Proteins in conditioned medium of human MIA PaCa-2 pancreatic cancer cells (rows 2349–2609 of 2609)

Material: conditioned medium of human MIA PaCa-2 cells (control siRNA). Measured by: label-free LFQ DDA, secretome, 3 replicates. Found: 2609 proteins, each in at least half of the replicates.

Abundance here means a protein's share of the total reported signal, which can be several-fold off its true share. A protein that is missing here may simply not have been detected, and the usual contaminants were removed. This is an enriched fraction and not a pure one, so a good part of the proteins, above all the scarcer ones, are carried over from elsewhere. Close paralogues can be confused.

Rank,Symbol,Protein name,Abundance (ppm),Detected in,Usual location
2349,MAN1A2,"Mannosyl-oligosaccharide 1,2-alpha-mannosidase IB",6.2,2/3,Golgi
2350,COMT,Catechol O-methyltransferase,6.2,3/3,cytoplasm and cell membrane
2351,RIF1,Telomere-associated protein RIF1,6.2,3/3,nucleus and chromosome
2352,NDC80,Kinetochore protein NDC80 homolog,6.2,3/3,nucleus and chromosome
2353,SCYL2,SCY1-like protein 2,6.2,3/3,cytoplasmic vesicle and clathrin-coated vesicle
2354,RPN2,Dolichyl-diphosphooligosaccharide--protein glycosyltransferase subunit 2,6.2,3/3,endoplasmic reticulum
2355,ICOSLG,ICOS ligand,6.2,2/3,cell membrane
2356,OSBPL9,Oxysterol-binding protein-related protein 9,6.1,3/3,late endosome membrane and Golgi
2357,RPRD1A,Regulation of nuclear pre-mRNA domain-containing protein 1A,6.1,3/3,nucleus
2358,LRPPRC,"Leucine-rich PPR motif-containing protein, mitochondrial",6.1,3/3,mitochondrion and nucleus
2359,NTMT1,N-terminal Xaa-Pro-Lys N-methyltransferase 1,6.1,3/3,nucleus
2360,NAPG,Gamma-soluble NSF attachment protein,6.1,3/3,membrane and Golgi
2361,SEC24A,Protein transport protein Sec24A,6.1,3/3,cytoplasmic vesicle and copii-coated vesicle membrane
2362,ZFP91,E3 ubiquitin-protein ligase ZFP91,6.1,3/3,nucleus
2363,MTA1,Metastasis-associated protein MTA1,6.1,3/3,nucleus and cytoplasm
2364,APOBEC3C,DNA dC->dU-editing enzyme APOBEC-3C,6.1,2/3,nucleus and cytoplasm
2365,MTR,Methionine synthase,6.1,3/3,cytoplasm
2366,NMD3,60S ribosomal export protein NMD3,6,3/3,cytoplasm and nucleus
2367,ALAD,Delta-aminolevulinic acid dehydratase,6,3/3,cytoplasm and cytosol
2368,CSNK1A1,Casein kinase I isoform alpha,6,3/3,cytoplasm and cytoskeleton
2369,SFSWAP,"Splicing factor, suppressor of white-apricot homolog",6,3/3,nucleus
2370,SLC20A1,Sodium-dependent phosphate transporter 1,6,3/3,cell membrane
2371,CELF1,CUGBP Elav-like family member 1,6,2/3,nucleus and cytoplasm
2372,NUP98,Nuclear pore complex protein Nup98-Nup96,6,2/3,nucleus and nuclear pore complex
2373,C1RL,Complement C1r subcomponent-like protein,6,2/3,secreted
2374,SERPINE2,Glia-derived nexin,6,2/3,secreted and extracellular space
2375,SNX1,Sorting nexin-1,5.9,3/3,endosome membrane and Golgi
2376,CALCOCO2,Calcium-binding and coiled-coil domain-containing protein 2,5.9,3/3,cytoplasm and perinuclear region
2377,RIOX2,Ribosomal oxygenase 2,5.9,3/3,nucleus and nucleolus
2378,POMK,Protein O-mannose kinase,5.9,3/3,endoplasmic reticulum
2379,HDHD2,Haloacid dehalogenase-like hydrolase domain-containing protein 2,5.9,3/3,
2380,INPP1,Inositol polyphosphate 1-phosphatase,5.8,3/3,
2381,COMP,Cartilage oligomeric matrix protein,5.8,3/3,secreted and extracellular space
2382,PLCG2,"1-phosphatidylinositol 4,5-bisphosphate phosphodiesterase gamma-2",5.8,3/3,membrane raft
2383,PAXX,Protein PAXX,5.7,3/3,nucleus and chromosome
2384,WDR45B,WD repeat domain phosphoinositide-interacting protein 3,5.7,2/3,preautophagosomal structure and lysosome
2385,GATD1,Glutamine amidotransferase-like class 1 domain-containing protein 1,5.7,3/3,secreted and early endosome
2386,GTF3C3,General transcription factor 3C polypeptide 3,5.7,3/3,nucleus
2387,CUL4A,Cullin-4A,5.7,2/3,
2388,KIF1B,Kinesin-like protein KIF1B,5.7,2/3,cytoplasm and cytoskeleton
2389,PPP1CC,Serine/threonine-protein phosphatase PP1-gamma catalytic subunit,5.7,3/3,cytoplasm and nucleus
2390,SMC2,Structural maintenance of chromosomes protein 2,5.6,3/3,nucleus and cytoplasm
2391,ZFPL1,Zinc finger protein-like 1,5.6,3/3,Golgi
2392,MED4,Mediator of RNA polymerase II transcription subunit 4,5.6,2/3,nucleus
2393,WASHC3,WASH complex subunit 3,5.6,3/3,early endosome
2394,LAMTOR2,Ragulator complex protein LAMTOR2,5.6,3/3,late endosome membrane and lysosome
2395,GOSR1,Golgi SNAP receptor complex member 1,5.6,2/3,Golgi
2396,BSDC1,BSD domain-containing protein 1,5.6,3/3,
2397,TAF10,Transcription initiation factor TFIID subunit 10,5.6,2/3,nucleus
2398,TRAF2,TNF receptor-associated factor 2,5.5,2/3,cytoplasm
2399,PCBD2,Pterin-4-alpha-carbinolamine dehydratase 2,5.5,2/3,
2400,ARIH2,E3 ubiquitin-protein ligase ARIH2,5.5,2/3,nucleus and cytoplasm
2401,HCCS,Holocytochrome c-type synthase,5.5,2/3,mitochondrion and membrane
2402,FNBP1,Formin-binding protein 1,5.5,2/3,cytoplasm and cytoskeleton
2403,EXT2,Exostosin-2,5.4,3/3,Golgi and endoplasmic reticulum
2404,LRP11,Low-density lipoprotein receptor-related protein 11,5.4,2/3,membrane
2405,MANSC1,MANSC domain-containing protein 1,5.4,3/3,membrane
2406,HIP1,Huntingtin-interacting protein 1,5.4,3/3,cytoplasm and nucleus
2407,PSME3IP1,PSME3-interacting protein,5.4,3/3,nucleus
2408,EFNA4,Ephrin-A4,5.4,3/3,cell membrane and secreted
2409,ENY2,Transcription and mRNA export factor ENY2,5.4,2/3,nucleus and nucleoplasm
2410,UBE2T,Ubiquitin-conjugating enzyme E2 T,5.3,3/3,nucleus
2411,VAV2,Guanine nucleotide exchange factor VAV2,5.3,2/3,
2412,IGF2BP2,Insulin-like growth factor 2 mRNA-binding protein 2,5.3,2/3,nucleus and cytoplasm
2413,SHH,Sonic hedgehog protein,5.3,3/3,endoplasmic reticulum and Golgi
2414,KIF2A,Kinesin-like protein KIF2A,5.3,3/3,cytoplasm and cytoskeleton
2415,SCAMP3,Secretory carrier-associated membrane protein 3,5.3,3/3,membrane
2416,PRTG,Protogenin,5.3,3/3,membrane
2417,WDR3,WD repeat-containing protein 3,5.3,3/3,nucleus and nucleolus
2418,KREMEN1,Kremen protein 1,5.3,3/3,cell membrane
2419,LONP1,"Lon protease homolog, mitochondrial",5.2,3/3,mitochondrion
2420,RNPS1,RNA-binding protein with serine-rich domain 1,5.2,2/3,nucleus and cytoplasm
2421,C12orf57,Protein C10,5.2,2/3,cytoplasm
2422,PTGFRN,Prostaglandin F2 receptor negative regulator,5.2,2/3,endoplasmic reticulum and Golgi
2423,GGT3P/GGT2P/GGT1,Putative glutathione hydrolase 3 proenzyme,5.2,3/3,membrane
2424,IL13RA1,Interleukin-13 receptor subunit alpha-1,5.2,3/3,membrane
2425,ARHGAP17,Rho GTPase-activating protein 17,5.2,3/3,membrane and cytoplasm
2426,PIH1D1,PIH1 domain-containing protein 1,5.1,2/3,nucleus
2427,GNA13,Guanine nucleotide-binding protein subunit alpha-13,5.1,3/3,cell membrane and melanosome
2428,DPH5,Diphthine methyl ester synthase,5.1,3/3,
2429,SETD3,Actin-histidine N-methyltransferase,5.1,3/3,cytoplasm and nucleus
2430,ATF6,Cyclic AMP-dependent transcription factor ATF-6 alpha,5.1,3/3,endoplasmic reticulum and Golgi
2431,MAD1L1,Mitotic spindle assembly checkpoint protein MAD1,5.1,2/3,nucleus and chromosome
2432,FDX1,"Adrenodoxin, mitochondrial",5.1,2/3,mitochondrion
2433,CCNH,Cyclin-H,5.1,2/3,nucleus
2434,DNAAF5,Dynein axonemal assembly factor 5,5.1,3/3,cytoplasm and dynein axonemal particle
2435,KIF20A,Kinesin-like protein KIF20A,5.1,2/3,Golgi and cytoplasm
2436,DDX27,Probable ATP-dependent RNA helicase DDX27,5,2/3,nucleus and nucleolus
2437,ZFTRAF1,Zinc finger TRAF-type-containing protein 1,5,3/3,cytoplasm and perinuclear region
2438,HIKESHI,Protein Hikeshi,5,3/3,cytoplasm and cytosol
2439,DOHH,Deoxyhypusine hydroxylase,4.9,3/3,
2440,ZC3H14,Zinc finger CCCH domain-containing protein 14,4.9,2/3,nucleus and cytoplasm
2441,CHP1,Calcineurin B homologous protein 1,4.9,3/3,nucleus and cytoplasm
2442,TRIP13,Pachytene checkpoint protein 2 homolog,4.9,3/3,
2443,GAR1,H/ACA ribonucleoprotein complex subunit 1,4.9,2/3,nucleus and nucleolus
2444,UBE2R2,Ubiquitin-conjugating enzyme E2 R2,4.9,2/3,
2445,ZNF428,Zinc finger protein 428,4.9,2/3,
2446,BIRC5,Baculoviral IAP repeat-containing protein 5,4.9,3/3,cytoplasm and nucleus
2447,ARSB,Arylsulfatase B,4.9,3/3,lysosome and cell surface
2448,FNBP1L,Formin-binding protein 1-like,4.9,3/3,cytoplasm and cytoskeleton
2449,SORT1,Sortilin,4.9,3/3,Golgi and endosome membrane
2450,NUP88,Nuclear pore complex protein Nup88,4.9,2/3,nucleus and nuclear pore complex
2451,RFNG,"Beta-1,3-N-acetylglucosaminyltransferase radical fringe",4.9,3/3,Golgi
2452,CYB5A,Cytochrome b5,4.9,3/3,endoplasmic reticulum and microsome membrane
2453,RAB35,Ras-related protein Rab-35,4.8,2/3,cell membrane and membrane
2454,CKS1B,Cyclin-dependent kinases regulatory subunit 1,4.8,3/3,
2455,THOC5,THO complex subunit 5,4.8,2/3,nucleus and cytoplasm
2456,PTGR2,Prostaglandin reductase 2,4.8,3/3,cytoplasm
2457,ARHGEF1,Rho guanine nucleotide exchange factor 1,4.8,2/3,cytoplasm and membrane
2458,FGFR1,Fibroblast growth factor receptor 1,4.8,2/3,cell membrane and nucleus
2459,RBMXL1,"RNA binding motif protein, X-linked-like-1",4.8,2/3,nucleus
2460,KPNA1,Importin subunit alpha-5,4.8,2/3,cytoplasm and nucleus
2461,PPFIA2,Liprin-alpha-2,4.7,3/3,cytoplasm and cell surface
2462,KDM3B,Lysine-specific demethylase 3B,4.7,3/3,nucleus
2463,TUBA4A,Tubulin alpha-4A chain,4.7,2/3,cytoplasm and cytoskeleton
2464,GNPDA2,Glucosamine-6-phosphate deaminase 2,4.7,3/3,cytoplasm
2465,KIN,DNA/RNA-binding protein KIN17,4.7,3/3,nucleus and cytoplasm
2466,GGA3,ADP-ribosylation factor-binding protein GGA3,4.7,3/3,Golgi and endosome membrane
2467,EXOSC6,Exosome complex component MTR3,4.7,3/3,cytoplasm and nucleus
2468,RAB21,Ras-related protein Rab-21,4.6,2/3,endoplasmic reticulum and Golgi
2469,IGSF3,Immunoglobulin superfamily member 3,4.6,3/3,membrane
2470,ITCH,E3 ubiquitin-protein ligase Itchy homolog,4.6,3/3,cell membrane and cytoplasm
2471,WASHC2C/WASHC2A,WASH complex subunit 2C,4.6,3/3,early endosome membrane and cell membrane
2472,CD82,CD82 antigen,4.6,2/3,cell membrane and cytoplasmic vesicle
2473,MYO6,Unconventional myosin-VI,4.6,3/3,Golgi and nucleus
2474,CPSF2,Cleavage and polyadenylation specificity factor subunit 2,4.5,2/3,nucleus
2475,GIGYF2,GRB10-interacting GYF protein 2,4.5,3/3,
2476,ATP6V1E1,V-type proton ATPase subunit E 1,4.5,2/3,apical cell membrane and cytoplasmic vesicle
2477,TACC3,Transforming acidic coiled-coil-containing protein 3,4.5,2/3,cytoplasm and cytoskeleton
2478,MMP15,Matrix metalloproteinase-15,4.5,2/3,membrane
2479,MORF4L1,Mortality factor 4-like protein 1,4.5,3/3,nucleus
2480,DDX41,Probable ATP-dependent RNA helicase DDX41,4.5,2/3,nucleus and cytoplasm
2481,HTRA2,"Serine protease HTRA2, mitochondrial",4.5,2/3,mitochondrion and endoplasmic reticulum
2482,NIPSNAP3A,Protein NipSnap homolog 3A,4.4,2/3,cytoplasm and cytosol
2483,THYN1,Thymocyte nuclear protein 1,4.4,2/3,nucleus
2484,CNOT3,CCR4-NOT transcription complex subunit 3,4.4,2/3,cytoplasm and nucleus
2485,SEC14L2,SEC14-like protein 2,4.4,2/3,cytoplasm and nucleus
2486,TMEM59,Transmembrane protein 59,4.3,2/3,late endosome membrane and lysosome
2487,GXYLT1,Glucoside xylosyltransferase 1,4.2,3/3,membrane
2488,PDXP,Chronophin,4.2,2/3,cytoplasm and cytosol
2489,NUFIP2,FMR1-interacting protein NUFIP2,4.2,2/3,nucleus and cytoplasm
2490,NIFK,MKI67 FHA domain-interacting nucleolar phosphoprotein,4.2,2/3,nucleus and nucleolus
2491,ADAMTSL4,ADAMTS-like protein 4,4.1,3/3,secreted and extracellular space
2492,INTS14,Integrator complex subunit 14,4.1,3/3,nucleus
2493,MED15,Mediator of RNA polymerase II transcription subunit 15,4.1,2/3,cytoplasm and nucleus
2494,COA6,Cytochrome c oxidase assembly factor 6 homolog,4.1,2/3,mitochondrion
2495,CPSF7,Cleavage and polyadenylation specificity factor subunit 7,4.1,3/3,nucleus and cytoplasm
2496,ARFIP1,Arfaptin-1,4.1,3/3,Golgi
2497,UBE2L6,Ubiquitin/ISG15-conjugating enzyme E2 L6,3.9,3/3,
2498,EIF1AD,Probable RNA-binding protein EIF1AD,3.9,2/3,nucleus
2499,GAN,Gigaxonin,3.9,3/3,cytoplasm and cytoskeleton
2500,ISG20,Interferon-stimulated gene 20 kDa protein,3.9,3/3,nucleus and nucleolus
2501,CHST15,Carbohydrate sulfotransferase 15,3.9,2/3,Golgi
2502,CCNK,Cyclin-K,3.8,2/3,nucleus
2503,RAB3GAP2,Rab3 GTPase-activating protein non-catalytic subunit,3.8,3/3,cytoplasm and endoplasmic reticulum
2504,PUS1,Pseudouridylate synthase 1 homolog,3.8,2/3,mitochondrion and nucleus
2505,ITSN2,Intersectin-2,3.8,2/3,cytoplasm
2506,CAMK1,Calcium/calmodulin-dependent protein kinase type 1,3.8,2/3,cytoplasm and nucleus
2507,CHRD,Chordin,3.8,3/3,secreted
2508,SLC4A7,Sodium bicarbonate cotransporter 3,3.8,2/3,basolateral cell membrane and apical cell membrane
2509,GOLGA7,Golgin subfamily A member 7,3.8,3/3,Golgi
2510,MATN2,Matrilin-2,3.7,2/3,secreted
2511,RABIF,Guanine nucleotide exchange factor MSS4,3.7,3/3,
2512,TSKU,Tsukushi,3.7,2/3,secreted
2513,SMARCC1,SWI/SNF complex subunit SMARCC1,3.7,2/3,nucleus and cytoplasm
2514,VAC14,Protein VAC14 homolog,3.7,2/3,endosome membrane and microsome membrane
2515,ERBB2,Receptor tyrosine-protein kinase erbB-2,3.7,2/3,cell membrane and cell projection
2516,GPRIN1,G protein-regulated inducer of neurite outgrowth 1,3.7,2/3,cell membrane and cell projection
2517,NUSAP1,Nucleolar and spindle-associated protein 1,3.7,2/3,cytoplasm and nucleus
2518,NFU1,"NFU1 iron-sulfur cluster scaffold homolog, mitochondrial",3.6,2/3,mitochondrion and cytoplasm
2519,ILK,Scaffold protein ILK,3.6,2/3,cell junction and focal adhesion
2520,NDE1/NDEL1,Nuclear distribution protein nudE homolog 1,3.6,3/3,cytoplasm and cytoskeleton
2521,ASH2L,Set1/Ash2 histone methyltransferase complex subunit ASH2,3.6,3/3,nucleus
2522,ASPSCR1,Tether containing UBX domain for GLUT4,3.6,2/3,endomembrane system and endoplasmic reticulum
2523,ADGRL1,Adhesion G protein-coupled receptor L1,3.6,2/3,cell membrane and cell projection
2524,PNMA2,Paraneoplastic antigen Ma2,3.6,3/3,nucleus and nucleolus
2525,DPH2,2-(3-amino-3-carboxypropyl)histidine synthase subunit 2,3.6,3/3,
2526,MDC1,Mediator of DNA damage checkpoint protein 1,3.6,2/3,nucleus and chromosome
2527,DCP1A,mRNA-decapping enzyme 1A,3.6,2/3,cytoplasm and p-body
2528,STXBP1,Syntaxin-binding protein 1,3.6,2/3,cytoplasm and cytosol
2529,ZNF622,Cytoplasmic 60S subunit biogenesis factor ZNF622,3.6,2/3,cytoplasm and nucleus
2530,SPRY2,Protein sprouty homolog 2,3.5,3/3,cytoplasm and cytoskeleton
2531,WAPL,Wings apart-like protein homolog,3.5,3/3,nucleus and chromosome
2532,FRYL,Protein furry homolog-like,3.4,3/3,
2533,MON2,Protein MON2 homolog,3.4,3/3,early endosome membrane
2534,ZNF787,Zinc finger protein 787,3.3,2/3,nucleus
2535,GNA11,Guanine nucleotide-binding protein subunit alpha-11,3.3,2/3,cell membrane and cytoplasm
2536,RABGGTA,Geranylgeranyl transferase type-2 subunit alpha,3.3,2/3,
2537,FAHD2A/FAHD2B,"Oxaloacetate tautomerase FAHD2A, mitochondrial",3.3,2/3,mitochondrion
2538,PRPF39,Pre-mRNA-processing factor 39,3.3,3/3,nucleus
2539,AP3S1,AP-3 complex subunit sigma-1,3.3,2/3,Golgi and cytoplasmic vesicle membrane
2540,SLC7A1,High affinity cationic amino acid transporter 1,3.3,2/3,cell membrane
2541,NDRG1,Protein NDRG1,3.2,2/3,cytoplasm and cytosol
2542,SCARB1,Scavenger receptor class B member 1,3.2,2/3,cell membrane and membrane
2543,OSBPL8,Oxysterol-binding protein-related protein 8,3.2,2/3,endoplasmic reticulum and nucleus
2544,POLDIP2,Polymerase delta-interacting protein 2,3.2,2/3,mitochondrion and nucleus
2545,CA11,Carbonic anhydrase-related protein 11,3.2,2/3,secreted
2546,WDR48,WD repeat-containing protein 48,3.1,2/3,nucleus and cytoplasm
2547,QSER1,Glutamine and serine-rich protein 1,3.1,2/3,chromosome
2548,FNTB,Protein farnesyltransferase subunit beta,3.1,2/3,
2549,TIMM9,Mitochondrial import inner membrane translocase subunit Tim9,3.1,2/3,mitochondrion
2550,SLC12A2,Solute carrier family 12 member 2,3.1,2/3,basolateral cell membrane
2551,CDON,Cell adhesion molecule-related/down-regulated by oncogenes,3.1,2/3,cell membrane
2552,ACTR10,Actin-related protein 10,3.1,2/3,cytoplasm and cytoskeleton
2553,IL1RAP,Interleukin-1 receptor accessory protein,3.1,3/3,cell membrane and secreted
2554,PRKCI,Protein kinase C iota type,3.1,2/3,cytoplasm and membrane
2555,COMMD8,COMM domain-containing protein 8,3,2/3,cytoplasm and nucleus
2556,SHPK,Sedoheptulokinase,3,2/3,cytoplasm
2557,GSTM3,Glutathione S-transferase Mu 3,3,2/3,cytoplasm
2558,S100A3,Protein S100-A3,3,2/3,cytoplasm
2559,HMMR,Hyaluronan mediated motility receptor,3,2/3,cell surface and cytoplasm
2560,LRP6,Low-density lipoprotein receptor-related protein 6,3,2/3,cell membrane and endoplasmic reticulum
2561,WRNIP1,ATPase WRNIP1,3,2/3,nucleus and cytoplasm
2562,DSP,Desmoplakin,2.9,2/3,cell junction and desmosome
2563,PALS2,Protein PALS2,2.9,3/3,membrane
2564,DHX16,Pre-mRNA-splicing factor ATP-dependent RNA helicase DHX16,2.9,2/3,nucleus and nucleoplasm
2565,CHM,Rab proteins geranylgeranyltransferase component A 1,2.9,2/3,cytoplasm and cytosol
2566,NUP153,Nuclear pore complex protein Nup153,2.8,2/3,nucleus and nuclear pore complex
2567,LAMB2,Laminin subunit beta-2,2.8,2/3,secreted and extracellular space
2568,COQ9,"Ubiquinone biosynthesis protein COQ9, mitochondrial",2.8,2/3,mitochondrion
2569,RAP2C,Ras-related protein Rap-2c,2.8,2/3,cytoplasm and recycling endosome membrane
2570,EIF4G3,Eukaryotic translation initiation factor 4 gamma 3,2.8,3/3,
2571,CNOT9,CCR4-NOT transcription complex subunit 9,2.7,3/3,nucleus and cytoplasm
2572,SLC44A2,Choline transporter-like protein 2,2.7,2/3,cell membrane and mitochondrion
2573,LCN2,Neutrophil gelatinase-associated lipocalin,2.7,2/3,secreted and cytoplasmic granule lumen
2574,ZCCHC8,Zinc finger CCHC domain-containing protein 8,2.7,2/3,nucleus and nucleoplasm
2575,TRA2A,Transformer-2 protein homolog alpha,2.7,2/3,nucleus
2576,ATAD3B/ATAD3A,ATPase family AAA domain-containing protein 3B,2.6,2/3,mitochondrion
2577,SKIC8,Superkiller complex protein 8,2.6,2/3,nucleus and cytoplasm
2578,NUP133,Nuclear pore complex protein Nup133,2.6,2/3,nucleus and nuclear pore complex
2579,NMI,N-myc-interactor,2.6,2/3,cytoplasm and nucleus
2580,RBM24/RBM38,RNA-binding protein 24,2.5,2/3,nucleus and cytoplasm
2581,FBLN5,Fibulin-5,2.5,2/3,secreted and extracellular space
2582,BCL2L12,Bcl-2-like protein 12,2.5,2/3,
2583,ANKRD28,Serine/threonine-protein phosphatase 6 regulatory ankyrin repeat subunit A,2.5,2/3,nucleus and nucleoplasm
2584,EEF1AKMT4/EEF1AKMT4-ECE2,EEF1A lysine methyltransferase 4,2.5,2/3,
2585,NHEJ1,Non-homologous end-joining factor 1,2.4,2/3,nucleus and chromosome
2586,CSK,Tyrosine-protein kinase CSK,2.4,2/3,cytoplasm and cell membrane
2587,ATG4B,Cysteine protease ATG4B,2.4,2/3,cytoplasm and cytosol
2588,PPP1R8,Nuclear inhibitor of protein phosphatase 1,2.4,2/3,nucleus and cytoplasm
2589,HECTD1,E3 ubiquitin-protein ligase HECTD1,2.4,2/3,
2590,CUX1,Homeobox protein cut-like 1,2.4,2/3,nucleus
2591,ACP2,Lysosomal acid phosphatase,2.4,2/3,lysosome
2592,GATAD2A,Transcriptional repressor p66-alpha,2.3,2/3,nucleus and chromosome
2593,POLR1F,DNA-directed RNA polymerase I subunit RPA43,2.3,2/3,nucleus and nucleolus
2594,ZDHHC5,Palmitoyltransferase ZDHHC5,2.3,2/3,cell membrane and synapse
2595,RAB23,Ras-related protein Rab-23,2.2,2/3,cell membrane and cytoplasm
2596,FAM114A2,Protein FAM114A2,2.2,2/3,
2597,PKN2,Serine/threonine-protein kinase N2,2,2/3,cytoplasm and nucleus
2598,NELFCD,Negative elongation factor C/D,2,3/3,nucleus
2599,ITM2C,Integral membrane protein 2C,2,2/3,lysosome and cell membrane
2600,B4GALT2,"Beta-1,4-galactosyltransferase 2",2,2/3,Golgi
2601,DBR1,Lariat debranching enzyme,2,2/3,nucleus
2602,COMMD3,COMM domain-containing protein 3,1.9,2/3,cytoplasm and nucleus
2603,ALDH18A1,Delta-1-pyrroline-5-carboxylate synthase,1.9,2/3,mitochondrion
2604,MOCS2,Molybdopterin synthase catalytic subunit,1.9,2/3,cytoplasm and cytosol
2605,AGL,Glycogen debranching enzyme,1.9,2/3,cytoplasm
2606,MICAL3/MICAL2,[F-actin]-monooxygenase MICAL3,1.7,2/3,cytoplasm and cell cortex
2607,TXNDC16,Thioredoxin domain-containing protein 16,1.7,2/3,secreted and endoplasmic reticulum
2608,RIC8A,Chaperone Ric-8A,1.7,2/3,cytoplasm and cell cortex
2609,PEX19,Peroxisomal biogenesis factor 19,1.3,2/3,cytoplasm and peroxisome